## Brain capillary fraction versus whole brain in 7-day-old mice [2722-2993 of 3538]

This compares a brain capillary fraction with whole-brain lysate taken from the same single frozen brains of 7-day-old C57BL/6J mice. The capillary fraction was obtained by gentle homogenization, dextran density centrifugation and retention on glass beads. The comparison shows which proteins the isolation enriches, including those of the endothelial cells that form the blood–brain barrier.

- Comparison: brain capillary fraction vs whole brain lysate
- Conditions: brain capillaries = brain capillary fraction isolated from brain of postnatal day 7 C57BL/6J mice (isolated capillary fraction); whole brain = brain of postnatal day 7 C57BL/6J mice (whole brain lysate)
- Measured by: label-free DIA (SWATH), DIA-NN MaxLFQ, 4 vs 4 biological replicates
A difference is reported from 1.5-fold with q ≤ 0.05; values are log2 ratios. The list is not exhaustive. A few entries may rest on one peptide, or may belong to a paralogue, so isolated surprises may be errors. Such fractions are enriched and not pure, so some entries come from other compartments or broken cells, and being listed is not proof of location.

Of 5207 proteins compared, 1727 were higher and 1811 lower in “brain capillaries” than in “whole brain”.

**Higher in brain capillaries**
gene,log2_ratio,replicates_agreeing
Glg1,+0.9,4/4
Prp4k,+0.9,4/4
Emc2,+0.9,4/4
Jagn1,+0.9,4/4
Ddx41,+0.9,4/4
Stx5,+0.9,4/4
Polr2h,+0.9,4/4
Ei24,+0.9,4/4
Slc12a9,+0.9,4/4
Plxdc2,+0.9,4/4
Lig3,+0.9,4/4
Derl1,+0.9,4/4
Zmynd11,+0.9,4/4
Nup62,+0.9,4/4
Pcyox1,+0.9,4/4
Rpl9,+0.9,4/4
Rps24,+0.9,4/4
Tbl2,+0.9,4/4
Sys1,+0.9,4/4
Rpl14,+0.9,4/4
Zdhhc5,+0.9,3/3
Slc35a1,+0.9,4/4
Mogs,+0.9,4/4
Tpm3-rs7,+0.9,4/4
Stard3nl,+0.9,4/4
Cd180,+0.9,4/4
Ptdss2,+0.9,4/4
Rpl31,+0.9,4/4
Hdhd5,+0.9,4/4
Polr2g,+0.9,4/4
Tmem201,+0.9,4/4
Znf207,+0.9,4/4
Sf3a2,+0.9,4/4
Raly,+0.9,4/4
Prkcsh,+0.9,4/4
Znf512,+0.9,4/4
Rpl32,+0.9,4/4
Ndufa1,+0.9,2/2
Rbm10,+0.9,4/4
Rps6,+0.9,4/4
Rps28,+0.9,4/4
Prdm2,+0.9,4/4
Txndc5,+0.9,4/4
Nudt7,+0.9,4/4
Smchd1,+0.9,4/4
Rps3a,+0.9,4/4
Slc1a4,+0.9,4/4
Phf2,+0.9,4/4
Sap30bp,+0.9,4/4
Ormdl2,+0.9,4/4
Slc39a11,+0.9,4/4
Pomt1,+0.9,4/4
Alg10b,+0.9,4/4
Pdia4,+0.9,4/4
Prdx3,+0.9,4/4
Jak1,+0.9,4/4
Scamp2,+0.9,4/4
Surf1,+0.9,4/4
Fam210b,+0.9,4/4
Scarb2,+0.9,4/4
Rps16,+0.9,4/4
Lims1,+0.9,4/4
Fdx1,+0.9,4/4
Tmem205,+0.9,4/4
C3,+0.9,4/4
Atrx,+0.9,4/4
Sltm,+0.9,4/4
Fuca1,+0.9,4/4
Rpl26,+0.9,4/4
Gpd2,+0.9,4/4
Bcap29,+0.9,4/4
Dnajc9,+0.9,4/4
Nrp1,+0.9,4/4
Bag2,+0.9,4/4
Lcp1,+0.9,4/4
Ythdf2,+0.9,4/4
Dido1,+0.9,4/4
Tmem167a,+0.8,4/4
Slc25a5,+0.8,4/4
Hmga1,+0.8,4/4
Chst2,+0.8,4/4
Nup214,+0.8,4/4
Pigk,+0.8,4/4
Rpl10,+0.8,4/4
Canx,+0.8,4/4
Hibch,+0.8,4/4
Ubxn4,+0.8,4/4
Rpl28,+0.8,4/4
Bnip3l,+0.8,4/4
Alyref,+0.8,4/4
Tspan9,+0.8,4/4
Rpl13a,+0.8,4/4
Rpl21,+0.8,4/4
Dnmt1,+0.8,4/4
Slc25a13,+0.8,4/4
Rps13,+0.8,4/4
Rps10,+0.8,4/4
Pom121,+0.8,4/4
Gtf3c4,+0.8,4/4
Nup58,+0.8,4/4
Clpx,+0.8,4/4
Luc7l3,+0.8,4/4
Polr2d,+0.8,4/4
Rps14,+0.8,4/4
Sart1,+0.8,4/4
Rpl13,+0.8,4/4
Rpl30,+0.8,4/4
Smg9,+0.8,3/3
Rps18,+0.8,4/4
Galc,+0.8,4/4
Rps21,+0.8,4/4
Prpf19,+0.8,4/4
Rpl5,+0.8,4/4
Rpl24,+0.8,4/4
Ganab,+0.8,4/4
Aldh2,+0.8,4/4
Hibadh,+0.8,4/4
Mlec,+0.8,4/4
Rpp30,+0.8,4/4
Cpd,+0.8,4/4
Rpl4,+0.8,4/4
U2af2,+0.8,4/4
Pcnt,+0.8,4/4
Supt6h,+0.8,4/4
Steap4,+0.8,4/4
Rpl7a,+0.8,4/4
Safb,+0.8,4/4
Dock7/Dock6,+0.8,4/4
Fcho2,+0.8,4/4
Rps8,+0.8,4/4
Atp13a1,+0.8,4/4
Tmx1,+0.8,4/4
Ergic2,+0.8,4/4
Tm9sf1,+0.8,4/4
Septin8,+0.8,4/4
Apoa4,+0.8,4/4

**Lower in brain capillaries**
symbol,log2_ratio,replicates_agreeing
Atrn,-1.1,4/4
Psd2,-1.1,2/2
Rap1b,-1.1,4/4
Minpp1,-1.1,4/4
Commd4,-1.1,4/4
Mgst3,-1.1,4/4
Ap1g1,-1.1,4/4
Ntrk3,-1.1,2/2
Ppp6c,-1.1,4/4
Ptma,-1.1,4/4
Rab31,-1.1,4/4
Clasp2,-1.1,4/4
Tom1l2,-1.1,4/4
Twf1,-1.1,4/4
Huwe1,-1.1,4/4
Spast,-1.1,2/2
Nxn,-1.1,2/2
Chchd6,-1.1,4/4
Ache,-1.1,2/2
Actr2,-1.1,4/4
Sord,-1.1,2/2
Dnpep,-1.1,4/4
Rps6ka3/Rps6ka2,-1.1,4/4
Cnksr2,-1.1,4/4
Mat2a,-1.1,4/4
Eif4e,-1.1,4/4
Pcdh1,-1.1,4/4
Cacna1e,-1.1,2/2
Srcin1,-1.1,4/4
Eef1g,-1.0,4/4
Ranbp3,-1.0,3/3
Glod4,-1.0,4/4
Bag6,-1.0,4/4
Vps45,-1.0,4/4
Ptpn23,-1.0,4/4
Reep1,-1.0,4/4
Ptprf,-1.0,3/3
Paics,-1.0,4/4
Fam177a1,-1.0,4/4
Skp1,-1.0,4/4
Uba2,-1.0,4/4
Lars1,-1.0,4/4
Arf6,-1.0,4/4
Pik3r1,-1.0,4/4
Pacsin1,-1.0,4/4
Ppp1ca/Ppp1cb/Ppp1cc,-1.0,4/4
Arhgap26,-1.0,3/3
Cyp4x1,-1.0,2/2
Ranbp6/Ipo5,-1.0,4/4
Papss1,-1.0,4/4
Bax,-1.0,4/4
Dync1li2,-1.0,4/4
Pmvk,-1.0,4/4
Fut9,-1.0,3/3
Kif3a,-1.0,3/3
Dnajb4/Dnajb1,-1.0,3/3
Atp6v0d1,-1.0,4/4
Vps11,-1.0,4/4
Chkb,-1.0,2/2
Rabif,-1.0,4/4
Cdk14,-1.0,2/2
Armc1,-1.0,4/4
Vps8,-1.0,4/4
Mapre1,-1.0,4/4
Entpd6,-1.0,2/2
Ppp6r3,-1.0,4/4
Eftud2/Eef2,-1.0,4/4
Gpc1,-1.0,4/4
Clip1/Clip2,-1.0,4/4
Itsn1,-1.0,4/4
Hectd3,-1.0,3/3
Usp47,-1.0,4/4
Ide,-1.0,4/4
Cul3,-1.0,4/4
Abi2,-1.0,4/4
Prex1,-1.0,4/4
Fbxo2,-1.0,3/3
Cisd1,-1.0,4/4
Eef1a1/Eef1a2,-1.0,4/4
Eif2b2,-1.0,2/2
Actr3,-1.0,4/4
Rala/Ralb,-1.0,4/4
Msto1,-1.0,3/3
Mapk8ip3,-1.0,3/3
Hspa2/Hspa5/Hspa8,-1.0,4/4
Plaa,-1.0,2/2
Pten,-1.0,2/2
Larp6,-1.0,2/2
Rab5b,-1.0,4/4
Prdx5,-1.0,4/4
Osbpl9,-1.0,4/4
Specc1l,-1.0,4/4
Nae1,-1.0,3/3
Trim9,-1.0,4/4
Vac14,-1.0,4/4
Gopc,-1.0,3/3
Mars1,-1.0,4/4
Lyrm7,-1.0,3/3
Rap2b/Rap2a/Rap2c,-1.0,4/4
Csde1,-1.0,4/4
Dgkb,-1.0,4/4
Gaa,-1.0,4/4
Rtn3,-1.0,4/4
Macf1,-1.0,4/4
Cct5,-1.0,4/4
Pgap1,-1.0,4/4
Mpc1,-1.0,4/4
Gnas,-1.0,4/4
Naa35,-0.9,4/4
Trappc2l,-0.9,4/4
Trim32,-0.9,3/3
Cryzl1,-0.9,4/4
Snf8,-0.9,3/3
Ogt,-0.9,4/4
Olfr1176,-0.9,4/4
Bzw2/Bzw1,-0.9,4/4
Hnrnpab/Hnrnpdl,-0.9,4/4
Hnrnpdl,-0.9,4/4
Pwp1,-0.9,4/4
Dars1,-0.9,4/4
Lrrc8b,-0.9,4/4
Prkab2,-0.9,2/2
Wdr81,-0.9,4/4
Pygm,-0.9,3/3
Ampd2,-0.9,2/2
Rabl6,-0.9,4/4
Hgs,-0.9,4/4
Arpc5l,-0.9,4/4
Ankrd46,-0.9,3/3
Pla2g7,-0.9,3/3
Rab8b,-0.9,4/4
Ubl4a,-0.9,4/4
Clstn1,-0.9,4/4
Stx12,-0.9,4/4
Lrp2,-0.9,2/2
Gfra2,-0.9,3/3